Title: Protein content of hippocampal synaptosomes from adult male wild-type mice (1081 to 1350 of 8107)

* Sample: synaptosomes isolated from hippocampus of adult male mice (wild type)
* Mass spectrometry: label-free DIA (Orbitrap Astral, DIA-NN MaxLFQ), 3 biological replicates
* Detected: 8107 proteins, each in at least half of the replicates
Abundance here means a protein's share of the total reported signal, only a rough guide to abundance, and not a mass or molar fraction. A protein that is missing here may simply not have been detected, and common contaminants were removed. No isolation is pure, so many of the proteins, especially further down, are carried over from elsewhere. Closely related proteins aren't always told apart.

symbol	protein	share (ppm)	usual_location
Acad9	Complex I assembly factor ACAD9, mitochondrial	110	mitochondrion
Bcat1	Branched-chain-amino-acid aminotransferase, cytosolic	110	cytoplasm
Dpp10	Inactive dipeptidyl peptidase 10	110	cell membrane
Micu3	Calcium uptake protein 3, mitochondrial	110	mitochondrion
Vat1	Synaptic vesicle membrane protein VAT-1 homolog	110	cytoplasm and mitochondrion
Nars1	Asparagine--tRNA ligase, cytoplasmic	110	cytoplasm
Acadsb	Short/branched chain specific acyl-CoA dehydrogenase, mitochondrial	110	mitochondrion
Rhot1	Mitochondrial Rho GTPase 1	110	mitochondrion
App	Amyloid-beta precursor protein	110	cell membrane and membrane
Sorcs2	VPS10 domain-containing receptor SorCS2	110	cell membrane and cell projection
Nrxn3		110	
Wasl	Actin nucleation-promoting factor WASL	110	cytoplasm and cytoskeleton
Scai	Protein SCAI	110	membrane and nucleus
Gsta4	Glutathione S-transferase A4	110	cytoplasm
Gsk3b	Glycogen synthase kinase-3 beta	110	cytoplasm and nucleus
Vps26b	Vacuolar protein sorting-associated protein 26B	110	cytoplasm and membrane
Spr	Sepiapterin reductase	110	cytoplasm
Apmap	Adipocyte plasma membrane-associated protein	110	membrane
Rpn2	Dolichyl-diphosphooligosaccharide--protein glycosyltransferase subunit 2	110	endoplasmic reticulum
Blmh	Bleomycin hydrolase	110	cytoplasm and cytoplasmic granule
Nebl		110	
Ndufb1	NADH dehydrogenase [ubiquinone] 1 beta subcomplex subunit 1	110	mitochondrion
Rpl10	Large ribosomal subunit protein uL16	110	cytoplasm
Tpp1	Tripeptidyl-peptidase 1	110	lysosome and melanosome
Pip4k2b	Phosphatidylinositol 5-phosphate 4-kinase type-2 beta	110	endoplasmic reticulum and cell membrane
Rpl22	Large ribosomal subunit protein eL22	110	cytoplasm
Adgrl2	Adhesion G protein-coupled receptor L2	110	postsynaptic cell membrane
Pdk3	[Pyruvate dehydrogenase (acetyl-transferring)] kinase isozyme 3, mitochondrial	110	mitochondrion
Timm44	Mitochondrial import inner membrane translocase subunit TIM44	110	mitochondrion
Enpp6	Glycerophosphocholine cholinephosphodiesterase ENPP6	110	cell membrane
Ppt1	Palmitoyl-protein thioesterase 1	110	lysosome and secreted
Sdk2	Protein sidekick-2	110	cell membrane and synapse
Grm5	Metabotropic glutamate receptor 5	110	cell membrane
Pgm2l1	Glucose 1,6-bisphosphate synthase	110	cytoplasm and cytosol
Plpbp	Pyridoxal phosphate homeostasis protein	110	
Farp1	FERM, ARHGEF and pleckstrin domain-containing protein 1	110	cell membrane and synapse
Cdh2	Cadherin-2	110	cell membrane and sarcolemma
Snd1	Staphylococcal nuclease domain-containing protein 1	110	cytoplasm and nucleus
Opa3	Optic atrophy 3 protein homolog	110	mitochondrion
Grb2	Growth factor receptor-bound protein 2	110	nucleus and cytoplasm
Aars2	Alanine--tRNA ligase, mitochondrial	110	mitochondrion
Elp3	Elongator complex protein 3	110	cytoplasm and nucleus
Hint2	Adenosine 5'-monophosphoramidase HINT2	110	mitochondrion
Sec22b	Vesicle-trafficking protein SEC22b	110	endoplasmic reticulum and Golgi
Anxa7	Annexin A7	110	
Rab18	Ras-related protein Rab-18	110	endoplasmic reticulum and Golgi
Ndrg4	Protein NDRG4	110	cytoplasm and cytosol
Prkcsh	Glucosidase 2 subunit beta	110	endoplasmic reticulum
Abhd6	Monoacylglycerol lipase ABHD6	110	late endosome membrane and lysosome
Efr3b	Protein EFR3 homolog B	110	cell membrane and cytoplasm
Cnr1	Cannabinoid receptor 1	110	cell membrane and mitochondrion
Cnpy2	Protein canopy homolog 2	110	endoplasmic reticulum
Acly	ATP-citrate synthase	110	cytoplasm and cytosol
Psmb4	Proteasome subunit beta type-4	110	cytoplasm and nucleus
Rpl26	Large ribosomal subunit protein uL24	110	cytoplasm
Slc9a1	Sodium/hydrogen exchanger 1	110	cell membrane and basolateral cell membrane
Fkbp2	Peptidyl-prolyl cis-trans isomerase FKBP2	110	endoplasmic reticulum
Cse1l	Exportin-2	110	cytoplasm and nucleus
Map2k4	Dual specificity mitogen-activated protein kinase kinase 4	110	cytoplasm and nucleus
Arl8b	ADP-ribosylation factor-like protein 8B	110	late endosome membrane and lysosome
Aspa	Aspartoacylase	110	cytoplasm and nucleus
Grin2a	Glutamate receptor ionotropic, NMDA 2A	110	cell projection and dendritic spine
Aldh1b1	Aldehyde dehydrogenase X, mitochondrial	110	mitochondrion
Srr	Serine racemase	110	
Dusp3	Dual specificity protein phosphatase 3	110	nucleus and cytoplasm
Mblac2	Acyl-coenzyme A thioesterase MBLAC2	110	endoplasmic reticulum and cell membrane
Cmpk1	UMP-CMP kinase	110	nucleus and cytoplasm
Cdc42bpb	Serine/threonine-protein kinase MRCK beta	110	cytoplasm and cell membrane
Fxyd1	Phospholemman	110	cell membrane and sarcolemma
Tollip	Toll-interacting protein	110	cytoplasm and endosome
Enoph1	Enolase-phosphatase E1	110	cytoplasm and nucleus
Slc7a14	Solute carrier family 7 member 14	110	lysosome
Dlgap1	Disks large-associated protein 1	110	cell membrane and postsynaptic density
Src	Proto-oncogene tyrosine-protein kinase Src	110	cell membrane and mitochondrion
Mapk10	Mitogen-activated protein kinase 10	110	cytoplasm and membrane
Agap3	Arf-GAP with GTPase, ANK repeat and PH domain-containing protein 3	110	cytoplasm
Sars1	Serine--tRNA ligase, cytoplasmic	110	cytoplasm and nucleus
Rnf214	RING finger protein 214	110	
Slc7a5	Large neutral amino acids transporter small subunit 1	100	apical cell membrane and cell membrane
Itsn1	Intersectin-1	100	endomembrane system and synapse
Wdr37	WD repeat-containing protein 37	100	cytoplasm and nucleus
Ppa1	Inorganic pyrophosphatase	100	cytoplasm
Irgm1	Immunity-related GTPase family M protein 1	100	Golgi and cell membrane
Mff	Mitochondrial fission factor	100	mitochondrion and peroxisome
Kcnd2	A-type voltage-gated potassium channel KCND2	100	cell membrane and cell projection
Rab4b	Ras-related protein Rab-4B	100	cell membrane and early endosome membrane
Lap3	Cytosol aminopeptidase	100	cytoplasm
Nptxr	Neuronal pentraxin receptor	100	membrane
Akr1b10		100	
Ykt6	Synaptobrevin homolog YKT6	100	cytoplasm and cytosol
Anxa11	Annexin A11	100	cytoplasm and melanosome
Npm1	Nucleophosmin	100	nucleus and nucleolus
Hnrnpd	Heterogeneous nuclear ribonucleoprotein D0	100	nucleus and cytoplasm
Ptges3	Prostaglandin E synthase 3	100	cytoplasm
Wfs1	Wolframin	100	endoplasmic reticulum and cytoplasmic vesicle
Vps29	Vacuolar protein sorting-associated protein 29	100	cytoplasm and membrane
St8sia3	Alpha-N-acetylneuraminate alpha-2,8-sialyltransferase ST8SIA3	100	Golgi
Csnk1g2	Casein kinase I isoform gamma-2	100	cytoplasm and cell cortex
Pabpc4		100	
Tmem30a	Cell cycle control protein 50A	100	membrane and cell membrane
Slc2a1	Solute carrier family 2, facilitated glucose transporter member 1	100	cell membrane and photoreceptor inner segment
Mrpl41	Large ribosomal subunit protein mL41	100	mitochondrion
Ccny	Cyclin-Y	100	cell membrane
Decr1	2,4-dienoyl-CoA reductase [(3E)-enoyl-CoA-producing], mitochondrial	100	mitochondrion
Pdk2	[Pyruvate dehydrogenase (acetyl-transferring)] kinase isozyme 2, mitochondrial	100	mitochondrion
Hsd17b12	Very-long-chain 3-oxoacyl-CoA reductase	100	endoplasmic reticulum
Stxbp5	Syntaxin-binding protein 5	100	cytoplasm and cell membrane
Ggt7	Glutathione hydrolase 7	100	membrane
Slc12a2	Solute carrier family 12 member 2	100	basolateral cell membrane
Nrgn	Neurogranin	100	cytoplasm and synapse
Cacna2d3	Voltage-dependent calcium channel subunit alpha-2/delta-3	100	membrane
Dmtn	Dematin	100	cytoplasm and cytosol
Armc1	Armadillo repeat-containing protein 1	100	cytoplasm and mitochondrion
Afg3l2	Mitochondrial inner membrane m-AAA protease component AFG3L2	100	mitochondrion
Snph	Syntaphilin	100	membrane and synapse
Hnrnpa2b1	Heterogeneous nuclear ribonucleoproteins A2/B1	100	nucleus and nucleoplasm
Ppp1r7	Protein phosphatase 1 regulatory subunit 7	100	nucleus
Twf2	Twinfilin-2	100	cytoplasm and cytoskeleton
Get3	ATPase GET3	100	cytoplasm and endoplasmic reticulum
Cul1	Cullin-1	100	
Ranbp1	Ran-specific GTPase-activating protein	100	
Tmed7		100	
Hck	Tyrosine-protein kinase HCK	99	cytoplasmic vesicle and secretory vesicle
Ociad1	OCIA domain-containing protein 1	99	endosome
Osbp	Oxysterol-binding protein 1	99	cytoplasm and cytosol
Cd9	CD9 antigen	99	cell membrane and membrane
Atp6v1f	V-type proton ATPase subunit F	99	cytoplasmic vesicle and secretory vesicle
Prdx4	Peroxiredoxin-4	99	cytoplasm and endoplasmic reticulum
Ephx1	Epoxide hydrolase 1	99	microsome membrane and endoplasmic reticulum
Pdia4	Protein disulfide-isomerase A4	99	endoplasmic reticulum and melanosome
Snx1	Sorting nexin-1	99	endosome membrane and Golgi
Ap3d1	AP-3 complex subunit delta-1	99	cytoplasm and Golgi
Hagh	Hydroxyacylglutathione hydrolase, mitochondrial	99	mitochondrion and cytoplasm
Kif5c	Kinesin heavy chain isoform 5C	98	cytoplasm and cytoskeleton
Rock2	Rho-associated protein kinase 2	98	cytoplasm and cell membrane
Ndufs6	NADH dehydrogenase [ubiquinone] iron-sulfur protein 6, mitochondrial	98	mitochondrion
Alg2	Alpha-1,3/1,6-mannosyltransferase ALG2	98	endoplasmic reticulum
Gabrg2	Gamma-aminobutyric acid receptor subunit gamma-2	98	postsynaptic cell membrane and cell membrane
Nt5c	5'(3')-deoxyribonucleotidase, cytosolic type	98	cytoplasm
Mthfd1l	Monofunctional C1-tetrahydrofolate synthase, mitochondrial	97	mitochondrion
Dctn1	Dynactin subunit 1	97	cytoplasm and cytoskeleton
Timm50	Mitochondrial import inner membrane translocase subunit TIM50	97	mitochondrion
Fam174a	Membrane protein FAM174A	97	membrane
Lin7b	Protein lin-7 homolog B	97	cell membrane and basolateral cell membrane
Acp1	Low molecular weight phosphotyrosine protein phosphatase	97	cytoplasm
Slc44a1	Choline transporter-like protein 1	97	cell membrane and mitochondrion
Rapgef4	Rap guanine nucleotide exchange factor 4	97	cytoplasm and membrane
Kgd4	Alpha-ketoglutarate dehydrogenase component 4	97	mitochondrion
Myl6b	Myosin light chain 6B	96	
Ndufab1	Acyl carrier protein, mitochondrial	96	mitochondrion
Kbtbd11	Kelch repeat and BTB domain-containing protein 11	96	
Ppm1a	Protein phosphatase 1A	96	nucleus and cytoplasm
Mrps7	Small ribosomal subunit protein uS7m	96	mitochondrion
Git1	ARF GTPase-activating protein GIT1	96	cytoplasm and presynapse
Endod1	Endonuclease domain-containing 1 protein	96	secreted
Ddx5	Probable ATP-dependent RNA helicase DDX5	96	nucleus and nucleolus
Cpne4	Copine-4	96	
Eif4g3	Eukaryotic translation initiation factor 4 gamma 3	96	
Ube2m	NEDD8-conjugating enzyme Ubc12	96	
Mtfp1	Mitochondrial fission process protein 1	95	mitochondrion
Ddost	Dolichyl-diphosphooligosaccharide--protein glycosyltransferase 48 kDa subunit	95	endoplasmic reticulum
Rps5	Small ribosomal subunit protein uS7	95	cytoplasm and nucleus
Tpp2	Tripeptidyl-peptidase 2	95	cytoplasm and nucleus
Dock9	Dedicator of cytokinesis protein 9	95	endomembrane system
Rpl38	Large ribosomal subunit protein eL38	95	cytoplasm
Slitrk4	SLIT and NTRK-like protein 4	95	membrane and cell membrane
Timm9	Mitochondrial import inner membrane translocase subunit Tim9	95	mitochondrion
Idi1	Isopentenyl-diphosphate Delta-isomerase 1	95	peroxisome
Itpr1	Inositol 1,4,5-trisphosphate-gated calcium channel ITPR1	94	endoplasmic reticulum and cytoplasmic vesicle
Mtdh	Protein LYRIC	94	endoplasmic reticulum and nucleus
Brk1	Protein BRICK1	94	cytoplasm and cytoskeleton
Taldo1	Transaldolase	94	nucleus and cytoplasm
Mark3	MAP/microtubule affinity-regulating kinase 3	94	cell membrane and cell projection
Ppp1ca	Serine/threonine-protein phosphatase PP1-alpha catalytic subunit	94	cytoplasm and nucleus
Twf1	Twinfilin-1	94	cytoplasm and cytoskeleton
Cntn2	Contactin-2	94	cell membrane
Sec23a	Protein transport protein Sec23A	94	cytoplasmic vesicle and copii-coated vesicle membrane
Aldh4a1	Delta-1-pyrroline-5-carboxylate dehydrogenase, mitochondrial	93	mitochondrion
Mtmr1	Phosphatidylinositol-3-phosphate phosphatase MTMR1	93	cell membrane and cytoplasm
Csnk1a1	Casein kinase I isoform alpha	93	cytoplasm and cytoskeleton
Sbf1	Myotubularin-related protein 5	93	cytoplasm and perinuclear region
Rpl32	Large ribosomal subunit protein eL32	93	cytoplasm
H2ac15	Histone H2A type 1-K	93	nucleus and chromosome
Kiaa0513	Uncharacterized protein KIAA0513	93	
Vti1b	Vesicle transport through interaction with t-SNAREs homolog 1B	93	early endosome membrane and late endosome membrane
Gabrb3	Gamma-aminobutyric acid receptor subunit beta-3	93	postsynaptic cell membrane and cell membrane
Ogt	UDP-N-acetylglucosamine--peptide N-acetylglucosaminyltransferase 110 kDa subunit	92	cytoplasm and nucleus
Smap1	Stromal membrane-associated protein 1	92	cell membrane
Tmem256	Transmembrane protein 256	92	membrane
Atad1	Outer mitochondrial transmembrane helix translocase	92	mitochondrion and peroxisome
Ap3m2	AP-3 complex subunit mu-2	92	Golgi and cytoplasmic vesicle membrane
Hnrnpa0	Heterogeneous nuclear ribonucleoprotein A0	92	nucleus
Cdk5	Cyclin-dependent kinase 5	92	nucleus and cytoplasm
Atp2c1	Calcium-transporting ATPase type 2C member 1	92	Golgi
Tnik	Traf2 and NCK-interacting protein kinase	92	nucleus and cytoplasm
Mfn2	Mitofusin-2	92	mitochondrion
Eef1d	Elongation factor 1-delta	92	nucleus
mt-Nd2	NADH-ubiquinone oxidoreductase chain 2	92	mitochondrion
Tamm41	Phosphatidate cytidylyltransferase, mitochondrial	91	mitochondrion
Psap	Prosaposin	91	secreted and lysosome
Kif2a	Kinesin-like protein KIF2A	91	cytoplasm and cytoskeleton
Tnfrsf21	Tumor necrosis factor receptor superfamily member 21	91	cell membrane
Tfg		91	
Crk	Adapter molecule crk	91	cytoplasm and cell membrane
Gabarapl2	Gamma-aminobutyric acid receptor-associated protein-like 2	91	cytoplasmic vesicle and autophagosome
Hpcal1	Hippocalcin-like protein 1	90	membrane
Rhog	Rho-related GTP-binding protein RhoG	90	cell membrane
Eif4a1	Eukaryotic initiation factor 4A-I	90	cytoplasm and perinuclear region
Ap1g1	AP-1 complex subunit gamma-1	90	Golgi and cytoplasmic vesicle
Vps11	Vacuolar protein sorting-associated protein 11 homolog	90	late endosome membrane and lysosome
Lcp1	Plastin-2	90	cytoplasm and cytoskeleton
Rgs6	Regulator of G-protein signaling 6	90	cytoplasm and cytosol
Acsbg1	Long-chain-fatty-acid--CoA ligase ACSBG1	90	cytoplasm and cytoplasmic vesicle
Cnih2	Protein cornichon homolog 2	90	endoplasmic reticulum and postsynaptic density
Adam11	Disintegrin and metalloproteinase domain-containing protein 11	89	presynaptic cell membrane and perikaryon
Ube2v1	Ubiquitin-conjugating enzyme E2 variant 1	89	nucleus
Tmem33	Transmembrane protein 33	89	endoplasmic reticulum and melanosome
Cntnap2	Contactin-associated protein-like 2	89	membrane and cell projection
Ppp5c	Serine/threonine-protein phosphatase 5	89	nucleus and cytoplasm
Pip4k2c	Phosphatidylinositol 5-phosphate 4-kinase type-2 gamma	89	endoplasmic reticulum and cytoplasm
Klc2	Kinesin light chain 2	89	cytoplasm and cytoskeleton
Pygm	Glycogen phosphorylase, muscle form	89	
Myh9	Myosin-9	89	cytoplasm and cytoskeleton
Psmb3	Proteasome subunit beta type-3	88	cytoplasm and nucleus
Stmn1	Stathmin	88	cytoplasm and cytoskeleton
Acsf2	Medium-chain acyl-CoA ligase ACSF2, mitochondrial	88	mitochondrion
Adap1		88	
Pcyox1	Prenylcysteine oxidase 1	88	lysosome
Txnl1	Thioredoxin-like protein 1	88	cytoplasm and nucleus
Akr7a2	Aflatoxin B1 aldehyde reductase member 2	88	mitochondrion and Golgi
Uqcrh	Cytochrome b-c1 complex subunit 6, mitochondrial	88	mitochondrion
Ptrh2	Peptidyl-tRNA hydrolase 2, mitochondrial	88	mitochondrion
Syne1	Nesprin-1	88	nucleus and cytoplasm
Extl2	Exostosin-like 2	88	endoplasmic reticulum
Clptm1	Putative lipid scramblase CLPTM1	87	membrane
Grm4	Metabotropic glutamate receptor 4	87	cell membrane
Dbt	Lipoamide acyltransferase component of branched-chain alpha-keto acid dehydrogenase complex, mitochondrial	87	mitochondrion
Ptpn11	Tyrosine-protein phosphatase non-receptor type 11	87	cytoplasm
Tm9sf2	Transmembrane 9 superfamily member 2	87	endosome membrane and Golgi
Btbd17	BTB/POZ domain-containing protein 17	87	secreted
Lrrc57	Leucine-rich repeat-containing protein 57	87	membrane
Erlin2	Erlin-2	87	endoplasmic reticulum
Rtcb	RNA-splicing ligase RtcB homolog	87	nucleus and cytoplasm
Atcay	Caytaxin	86	cell projection and axon
Stoml2	Stomatin-like protein 2, mitochondrial	86	cell membrane and mitochondrion
Acaca	Acetyl-CoA carboxylase 1	86	cytoplasm and cytosol
Rida	2-iminobutanoate/2-iminopropanoate deaminase	86	cytoplasm and nucleus
Slc25a46	Mitochondrial outer membrane protein SLC25A46	86	mitochondrion
Myl12b	Myosin regulatory light chain 12B	86	
Gabbr2	Gamma-aminobutyric acid type B receptor subunit 2	86	cell membrane and postsynaptic cell membrane
Pdcd6	Programmed cell death protein 6	86	endoplasmic reticulum and cytoplasmic vesicle
Sdr39u1	Epimerase family protein SDR39U1	86	
Dbnl	Drebrin-like protein	86	cytoplasm and cytoskeleton
Picalm	Phosphatidylinositol-binding clathrin assembly protein	86	cell membrane and membrane
Fn3k	Fructosamine-3-kinase	85	
Hsdl1	Inactive hydroxysteroid dehydrogenase-like protein 1	85	mitochondrion
Cndp2	Cytosolic non-specific dipeptidase	85	cytoplasm
Pycr2	Pyrroline-5-carboxylate reductase 2	85	cytoplasm and mitochondrion
Rufy3	Protein RUFY3	85	cytoplasm and endomembrane system
Eif4h	Eukaryotic translation initiation factor 4H	85	cytoplasm and perinuclear region
Sdhd	Succinate dehydrogenase [ubiquinone] cytochrome b small subunit, mitochondrial	85	mitochondrion
Dhrs4	Dehydrogenase/reductase SDR family member 4	85	peroxisome
Wnk2	Serine/threonine-protein kinase WNK2	85	cytoplasm and cell membrane
Prkar1b	cAMP-dependent protein kinase type I-beta regulatory subunit	85	cell membrane
Itm2c	Integral membrane protein 2C	84	lysosome and cell membrane
Slc25a25	Mitochondrial adenyl nucleotide antiporter SLC25A25	84	mitochondrion
Lmtk2	Serine/threonine-protein kinase LMTK2	84	membrane
Cops3	COP9 signalosome complex subunit 3	84	cytoplasm and nucleus
Dnajb6	DnaJ homolog subfamily B member 6	84	cytoplasm and perinuclear region
Vcpip1	Deubiquitinating protein VCPIP1	84	nucleus and cytoplasm